Title: Whole-cell proteome of serum-starved human ML-1 thyroid carcinoma cells (rows 1–312 of 10300)

ML-1 is an adherent human cell line derived from follicular thyroid carcinoma, grown here in DMEM. Cells were grown to about 80% confluence, kept 48 h without a medium change, serum-starved for 4 h and lysed without restimulation. Unenriched tryptic digests of the whole lysate were measured by label-free data-independent acquisition.

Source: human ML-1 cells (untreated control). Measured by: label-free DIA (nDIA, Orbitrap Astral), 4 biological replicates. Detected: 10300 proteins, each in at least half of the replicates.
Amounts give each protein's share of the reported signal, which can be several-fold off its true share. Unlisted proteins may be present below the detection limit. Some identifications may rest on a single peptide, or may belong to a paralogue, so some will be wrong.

- H4C1 – Histone H4  2.5%
- H2AC4/H2AC25 – Histone H2A type 1-B/E  1.5%
- ACTB – Actin, cytoplasmic 1  1.5%
- EEF1A1 – Elongation factor 1-alpha 1  1.2%
- H2BC21 – Histone H2B type 2-E  1.1%
- H1-3 – Histone H1.3  0.96%
- TUBA1B – Tubulin alpha-1B chain  0.91%
- PKM – Pyruvate kinase PKM  0.61%
- PPIA – Peptidyl-prolyl cis-trans isomerase A  0.6%
- RPS27A – Ubiquitin-ribosomal protein eS31 fusion protein  0.56%
- HSPE1 – 10 kDa heat shock protein, mitochondrial  0.55%
- H2BC12L – Histone H2B type F-S  0.49%
- GAPDH – Glyceraldehyde-3-phosphate dehydrogenase  0.45%
- ENO1 – Alpha-enolase  0.45%
- TUBB4B – Tubulin beta-4B chain  0.44%
- VIM – Vimentin  0.43%
- HSP90AB1 – Heat shock protein HSP 90-beta  0.43%
- PFN1 – Profilin-1  0.39%
- CFL1 – Cofilin-1  0.36%
- PRDX1 – Peroxiredoxin-1  0.33%
- TPI1 – Triosephosphate isomerase  0.32%
- HSPA1A/HSPA1B – Heat shock 70 kDa protein 1A  0.31%
- ANXA1 – Annexin A1  0.3%
- ANXA5 – Annexin A5  0.3%
- YWHAZ – 14-3-3 protein zeta/delta  0.3%
- TXN – Thioredoxin  0.29%
- ALDOA – Fructose-bisphosphate aldolase A  0.29%
- ANXA2 – Annexin A2  0.28%
- KRT8 – Keratin, type II cytoskeletal 8  0.27%
- YWHAB – 14-3-3 protein beta/alpha  0.27%
- H3C1 – Histone H3.1  0.26%
- HSPB1 – Heat shock protein beta-1  0.25%
- PGK1 – Phosphoglycerate kinase 1  0.24%
- GSTP1 – Glutathione S-transferase P  0.24%
- RPS13 – Small ribosomal subunit protein uS15  0.24%
- FAU – Ubiquitin-like FUBI-ribosomal protein eS30 fusion protein  0.24%
- S100A13 – Protein S100-A13  0.23%
- RAN – GTP-binding nuclear protein Ran  0.23%
- HSPA8 – Heat shock cognate 71 kDa protein  0.23%
- HSP90AA1 – Heat shock protein HSP 90-alpha  0.22%
- TUBB – Tubulin beta chain  0.21%
- HNRNPC – Heterogeneous nuclear ribonucleoproteins C1/C2  0.21%
- LDHB – L-lactate dehydrogenase B chain  0.21%
- PPIAL4H – Peptidyl-prolyl cis-trans isomerase A-like 4H  0.21%
- NME2 – Nucleoside diphosphate kinase B  0.21%
- H1-5 – Histone H1.5  0.21%
- HNRNPA2B1 – Heterogeneous nuclear ribonucleoproteins A2/B1  0.2%
- SLC25A5 – ADP/ATP translocase 2  0.2%
- PPIB – Peptidyl-prolyl cis-trans isomerase B  0.19%
- TRAP1 – Heat shock protein 75 kDa, mitochondrial  0.19%
- LDHA – L-lactate dehydrogenase A chain  0.19%
- NPM1 – Nucleophosmin  0.19%
- TAGLN2 – Transgelin-2  0.19%
- ACTG1 – Actin, cytoplasmic 2  0.19%
- RDX – Radixin  0.19%
- HSPD1 – 60 kDa heat shock protein, mitochondrial  0.19%
- HSPA5 – Endoplasmic reticulum chaperone BiP  0.18%
- RPLP2 – Large ribosomal subunit protein P2  0.18%
- HSPA9 – Stress-70 protein, mitochondrial  0.18%
- MYH9 – Myosin-9  0.18%
- KRT18 – Keratin, type I cytoskeletal 18  0.18%
- LGALS1 – Galectin-1  0.17%
- KRT6A – Keratin, type II cytoskeletal 6A  0.16%
- ATP5F1A – ATP synthase F(1) complex subunit alpha, mitochondrial  0.16%
- MIF – Macrophage migration inhibitory factor  0.16%
- RAB1B – Ras-related protein Rab-1B  0.16%
- PDIA6 – Protein disulfide-isomerase A6  0.16%
- RPL7 – Large ribosomal subunit protein uL30  0.16%
- VDAC2 – Non-selective voltage-gated ion channel VDAC2  0.16%
- PKLR – Pyruvate kinase PKLR  0.16%
- PRDX3 – Thioredoxin-dependent peroxide reductase, mitochondrial  0.16%
- PDIA3 – Protein disulfide-isomerase A3  0.15%
- CLIC1 – Chloride intracellular channel protein 1  0.15%
- MDH2 – Malate dehydrogenase, mitochondrial  0.15%
- EIF5A – Eukaryotic translation initiation factor 5A-1  0.15%
- HSP90B1 – Endoplasmin  0.15%
- RPL4 – Large ribosomal subunit protein uL4  0.14%
- RPS8 – Small ribosomal subunit protein eS8  0.14%
- STMN1 – Stathmin  0.14%
- CLTC – Clathrin heavy chain 1  0.14%
- NCL – Nucleolin  0.14%
- HMGB1 – High mobility group protein B1  0.14%
- PRDX6 – Peroxiredoxin-6  0.14%
- LRRC59 – Leucine-rich repeat-containing protein 59  0.14%
- RPL27A – Large ribosomal subunit protein uL15  0.14%
- PGAM1 – Phosphoglycerate mutase 1  0.14%
- SOD1 – Superoxide dismutase [Cu-Zn]  0.14%
- ACTN1 – Alpha-actinin-1  0.13%
- TUBB2A – Tubulin beta-2A chain  0.13%
- EIF4A2 – Eukaryotic initiation factor 4A-II  0.13%
- PRDX4 – Peroxiredoxin-4  0.13%
- FLNA – Filamin-A  0.13%
- RPLP0 – Large ribosomal subunit protein uL10  0.13%
- CALU – Calumenin  0.13%
- CS – Citrate synthase, mitochondrial  0.13%
- RPS25 – Small ribosomal subunit protein eS25  0.13%
- HNRNPA1 – Heterogeneous nuclear ribonucleoprotein A1  0.12%
- CALR – Calreticulin  0.12%
- RPL7A – Large ribosomal subunit protein eL8  0.12%
- ATP5F1B – ATP synthase F(1) complex subunit beta, mitochondrial  0.12%
- RPS3 – Small ribosomal subunit protein uS3  0.12%
- EEF1D – Elongation factor 1-delta  0.12%
- ST13 – Hsc70-interacting protein  0.12%
- S100A10 – Protein S100-A10  0.12%
- CTSD – Cathepsin D  0.12%
- RPL6 – Large ribosomal subunit protein eL6  0.12%
- P4HB – Protein disulfide-isomerase  0.12%
- EEF1G – Elongation factor 1-gamma  0.12%
- EEF2 – Elongation factor 2  0.12%
- CANX – Calnexin  0.12%
- HNRNPK – Heterogeneous nuclear ribonucleoprotein K  0.12%
- NME1 – Nucleoside diphosphate kinase A  0.11%
- RPL22 – Large ribosomal subunit protein eL22  0.11%
- S100A11 – Protein S100-A11  0.11%
- HNRNPU – Heterogeneous nuclear ribonucleoprotein U  0.11%
- ARF4 – ADP-ribosylation factor 4  0.11%
- RPSA – Small ribosomal subunit protein uS2  0.11%
- RACK1 – Small ribosomal subunit protein RACK1  0.11%
- VDAC1 – Non-selective voltage-gated ion channel VDAC1  0.11%
- STMN2 – Stathmin-2  0.11%
- MYL6 – Myosin light polypeptide 6  0.11%
- RPL13A – Large ribosomal subunit protein uL13  0.11%
- RPL13 – Large ribosomal subunit protein eL13  0.11%
- H2AZ1/H2AZ2 – Histone H2A.Z  0.11%
- PRDX5 – Peroxiredoxin-5, mitochondrial  0.1%
- AHCY – Adenosylhomocysteinase  0.1%
- APRT – Adenine phosphoribosyltransferase  0.1%
- RPS16 – Small ribosomal subunit protein uS9  0.1%
- SSBP1 – Single-stranded DNA-binding protein, mitochondrial  0.1%
- PPA1 – Inorganic pyrophosphatase  0.1%
- APEX1 – DNA repair nuclease/redox regulator APEX1  0.1%
- ACTN4 – Alpha-actinin-4  0.1%
- TUFM – Elongation factor Tu, mitochondrial  0.1%
- G6PD – Glucose-6-phosphate 1-dehydrogenase  0.1%
- RPS14 – Small ribosomal subunit protein uS11  0.099%
- TPM4 – Tropomyosin alpha-4 chain  0.099%
- EIF4A1 – Eukaryotic initiation factor 4A-I  0.099%
- RPL31 – Large ribosomal subunit protein eL31  0.098%
- RPL24 – Large ribosomal subunit protein eL24  0.096%
- PHB2 – Prohibitin-2  0.095%
- DDX39A – ATP-dependent RNA helicase DDX39A  0.095%
- VDAC3 – Non-selective voltage-gated ion channel VDAC3  0.095%
- ATP5PD – ATP synthase peripheral stalk subunit d, mitochondrial  0.094%
- SPCS1 – Signal peptidase complex subunit 1  0.094%
- XRCC5 – X-ray repair cross-complementing protein 5  0.093%
- PAICS – Bifunctional phosphoribosylaminoimidazole carboxylase/phosphoribosylaminoimidazole succinocarboxamide synthetase  0.093%
- RPS9 – Small ribosomal subunit protein uS4  0.093%
- PTMA – Prothymosin alpha  0.093%
- HNRNPM – Heterogeneous nuclear ribonucleoprotein M  0.093%
- PHB1 – Prohibitin 1  0.093%
- TAF15 – TATA-binding protein-associated factor 2N  0.092%
- YWHAQ – 14-3-3 protein theta  0.092%
- H2AC21 – Histone H2A type 2-B  0.091%
- PCBP1 – Poly(rC)-binding protein 1  0.091%
- RPS6 – Small ribosomal subunit protein eS6  0.091%
- PGD – 6-phosphogluconate dehydrogenase, decarboxylating  0.091%
- PDIA4 – Protein disulfide-isomerase A4  0.091%
- MSN – Moesin  0.091%
- SRSF3 – Serine/arginine-rich splicing factor 3  0.09%
- PLS3 – Plastin-3  0.09%
- AKR1B1 – Aldo-keto reductase family 1 member B1  0.089%
- RPL19 – Large ribosomal subunit protein eL19  0.089%
- DDX5 – Probable ATP-dependent RNA helicase DDX5  0.089%
- RPS7 – Small ribosomal subunit protein eS7  0.088%
- PSME1 – Proteasome activator complex subunit 1  0.088%
- LMNA – Prelamin-A/C  0.088%
- RPS18 – Small ribosomal subunit protein uS13  0.087%
- CSTB – Cystatin-B  0.087%
- PABPC1 – Polyadenylate-binding protein 1  0.087%
- RPL10A – Large ribosomal subunit protein uL1  0.087%
- RPL12 – Large ribosomal subunit protein uL11  0.087%
- ERP29 – Endoplasmic reticulum resident protein 29  0.087%
- LCP1 – Plastin-2  0.086%
- RPL18 – Large ribosomal subunit protein eL18  0.086%
- VCL – Vinculin  0.086%
- GOT2 – Aspartate aminotransferase, mitochondrial  0.086%
- GPI – Glucose-6-phosphate isomerase  0.085%
- PARK7 – Parkinson disease protein 7  0.085%
- AHNAK – Neuroblast differentiation-associated protein AHNAK  0.085%
- ALDOC – Fructose-bisphosphate aldolase C  0.085%
- HNRNPH1 – Heterogeneous nuclear ribonucleoprotein H  0.085%
- RPL17 – Large ribosomal subunit protein uL22  0.085%
- S100A4 – Protein S100-A4  0.085%
- HMGA1 – High mobility group protein HMG-I/HMG-Y  0.084%
- H1-4 – Histone H1.4  0.084%
- GSTO1 – Glutathione S-transferase omega-1  0.083%
- RPS4X – Small ribosomal subunit protein eS4, X isoform  0.083%
- RPL9 – Large ribosomal subunit protein uL6  0.083%
- GNAI1 – Guanine nucleotide-binding protein G(i) subunit alpha-1  0.082%
- ANXA6 – Annexin A6  0.082%
- RPS2 – Small ribosomal subunit protein uS5  0.081%
- PEBP1 – Phosphatidylethanolamine-binding protein 1  0.081%
- RPL15 – Large ribosomal subunit protein eL15  0.081%
- DHX9 – ATP-dependent RNA helicase A  0.081%
- UBA1 – Ubiquitin-like modifier-activating enzyme 1  0.08%
- HNRNPA3 – Heterogeneous nuclear ribonucleoprotein A3  0.08%
- CCT6A – T-complex protein 1 subunit zeta  0.079%
- TALDO1 – Transaldolase  0.079%
- CAPZA1 – F-actin-capping protein subunit alpha-1  0.079%
- TUBA3C/TUBA3D – Tubulin alpha-3C chain  0.079%
- CRIP2 – Cysteine-rich protein 2  0.079%
- RPS3A – Small ribosomal subunit protein eS1  0.079%
- VCP – Transitional endoplasmic reticulum ATPase  0.078%
- S100A6 – Protein S100-A6  0.078%
- MYL6B – Myosin light chain 6B  0.078%
- TKT – Transketolase  0.078%
- OR1M1 – Olfactory receptor 1M1  0.078%
- CALM1/CALM2/CALM3 – Calmodulin-1  0.077%
- EEF1B2 – Elongation factor 1-beta  0.077%
- MYH10 – Myosin-10  0.076%
- YWHAE – 14-3-3 protein epsilon  0.076%
- MYL12B/MYL12A – Myosin regulatory light chain 12B  0.076%
- HNRNPD – Heterogeneous nuclear ribonucleoprotein D0  0.076%
- CYB5R3 – NADH-cytochrome b5 reductase 3  0.076%
- TMSB10 – Thymosin beta-10  0.074%
- DSTN – Destrin  0.074%
- RPL23A – Large ribosomal subunit protein uL23  0.073%
- ANP32A – Acidic leucine-rich nuclear phosphoprotein 32 family member A  0.073%
- FSCN1 – Fascin  0.073%
- RPL14 – Large ribosomal subunit protein eL14  0.073%
- PRDX2 – Peroxiredoxin-2  0.073%
- DDOST – Dolichyl-diphosphooligosaccharide--protein glycosyltransferase 48 kDa subunit  0.072%
- SLC25A6 – ADP/ATP translocase 3  0.072%
- RPS20 – Small ribosomal subunit protein uS10  0.072%
- MDH1 – Malate dehydrogenase, cytoplasmic  0.072%
- PTBP1 – Polypyrimidine tract-binding protein 1  0.072%
- PTMS – Parathymosin  0.071%
- RPL34 – Large ribosomal subunit protein eL34  0.071%
- FLNC – Filamin-C  0.071%
- RPL26 – Large ribosomal subunit protein uL24  0.071%
- UBE2V1 – Ubiquitin-conjugating enzyme E2 variant 1  0.07%
- FLNB – Filamin-B  0.07%
- PSMA1 – Proteasome subunit alpha type-1  0.07%
- ARF3 – ADP-ribosylation factor 3  0.07%
- RPS12 – Small ribosomal subunit protein eS12  0.07%
- RPL21 – Large ribosomal subunit protein eL21  0.07%
- TMCO1 – Calcium load-activated calcium channel  0.069%
- ARPC4 – Actin-related protein 2/3 complex subunit 4  0.069%
- GLS – Glutaminase kidney isoform, mitochondrial  0.069%
- XRCC6 – X-ray repair cross-complementing protein 6  0.069%
- MYL9 – Myosin regulatory light polypeptide 9  0.069%
- PCBP2 – Poly(rC)-binding protein 2  0.068%
- BSG – Basigin  0.068%
- GDI2 – Rab GDP dissociation inhibitor beta  0.068%
- SH3BGRL – Adapter SH3BGRL  0.068%
- LASP1 – LIM and SH3 domain protein 1  0.067%
- SRM – Spermidine synthase  0.066%
- RPS19 – Small ribosomal subunit protein eS19  0.066%
- GANAB – Neutral alpha-glucosidase AB  0.066%
- PRMT1 – Protein arginine N-methyltransferase 1  0.066%
- GNB2 – Guanine nucleotide-binding protein G(I)/G(S)/G(T) subunit beta-2  0.065%
- ILF2 – Interleukin enhancer-binding factor 2  0.065%
- THY1 – Thy-1 membrane glycoprotein  0.065%
- SERPINH1 – Serpin H1  0.065%
- ACLY – ATP-citrate synthase  0.064%
- VAT1 – Synaptic vesicle membrane protein VAT-1 homolog  0.064%
- HMGB3 – High mobility group protein B3  0.064%
- PHGDH – D-3-phosphoglycerate dehydrogenase  0.064%
- KPNB1 – Importin subunit beta-1  0.063%
- SND1 – Staphylococcal nuclease domain-containing protein 1  0.063%
- CTSB – Cathepsin B  0.063%
- CCT3 – T-complex protein 1 subunit gamma  0.063%
- RPL23 – Large ribosomal subunit protein uL14  0.063%
- TMPO – Lamina-associated polypeptide 2, isoform alpha  0.063%
- CCT2 – T-complex protein 1 subunit beta  0.062%
- SUB1 – Activated RNA polymerase II transcriptional coactivator p15  0.062%
- CLTCL1 – Clathrin heavy chain 2  0.062%
- NQO1 – NAD(P)H dehydrogenase [quinone] 1  0.062%
- WDR1 – WD repeat-containing protein 1  0.062%
- CAP1 – Adenylyl cyclase-associated protein 1  0.062%
- SFPQ – Splicing factor, proline- and glutamine-rich  0.061%
- TUBB6 – Tubulin beta-6 chain  0.061%
- RPN1 – Dolichyl-diphosphooligosaccharide--protein glycosyltransferase subunit 1  0.061%
- SSB – Lupus La protein  0.061%
- YWHAG – 14-3-3 protein gamma  0.061%
- SETSIP – Protein SETSIP  0.061%
- TPD52L2 – Tumor protein D54  0.06%
- UBE2I – SUMO-conjugating enzyme UBC9  0.06%
- HNRNPDL – Heterogeneous nuclear ribonucleoprotein D-like  0.06%
- MACROH2A1 – Core histone macro-H2A.1  0.06%
- ADH5 – Alcohol dehydrogenase class-3  0.06%
- KRT71 – Keratin, type II cytoskeletal 71  0.06%
- FKBP3 – Peptidyl-prolyl cis-trans isomerase FKBP3  0.06%
- HADHB – Trifunctional enzyme subunit beta, mitochondrial  0.06%
- RTN4 – Reticulon-4  0.06%
- SLC25A3 – Solute carrier family 25 member 3  0.059%
- TUBB3 – Tubulin beta-3 chain  0.059%
- ATP5PO – ATP synthase peripheral stalk subunit OSCP, mitochondrial  0.059%
- WARS1 – Tryptophan--tRNA ligase, cytoplasmic  0.059%
- PRKDC – DNA-dependent protein kinase catalytic subunit  0.059%
- OTUD1 – OTU domain-containing protein 1  0.059%
- ARHGDIA – Rho GDP-dissociation inhibitor 1  0.058%
- MT-CO2 – Cytochrome c oxidase subunit 2  0.058%
- UQCRC1 – Cytochrome b-c1 complex subunit 1, mitochondrial  0.058%
- CAPZB – F-actin-capping protein subunit beta  0.058%
- RPS23 – Small ribosomal subunit protein uS12  0.058%
- H1-0 – Histone H1.0  0.058%
- RPL38 – Large ribosomal subunit protein eL38  0.057%
- PSAT1 – Phosphoserine aminotransferase  0.057%
- ALYREF – THO complex subunit 4  0.057%
- SAR1B – Small COPII coat GTPase SAR1B  0.057%
- TPM3 – Tropomyosin alpha-3 chain  0.057%
- RPL5 – Large ribosomal subunit protein uL18  0.057%
- RPL35 – Large ribosomal subunit protein uL29  0.057%
- DBI – Acyl-CoA-binding protein  0.057%
- TXNDC5 – Thioredoxin domain-containing protein 5  0.057%
- SNRPD3 – Small nuclear ribonucleoprotein Sm D3  0.057%
- DECR1 – 2,4-dienoyl-CoA reductase [(3E)-enoyl-CoA-producing], mitochondrial  0.056%
- RPL3 – Large ribosomal subunit protein uL3  0.056%
- COX5B – Cytochrome c oxidase subunit 5B, mitochondrial  0.056%
- NACA – Nascent polypeptide-associated complex subunit alpha, muscle-specific form  0.056%
- CYCS – Cytochrome c  0.056%

Annexins A1, A2 and A5, keratin 8 and glutathione S-transferase P are prominent alongside histones and glycolytic enzymes, a profile consistent with a dedifferentiated epithelial carcinoma line.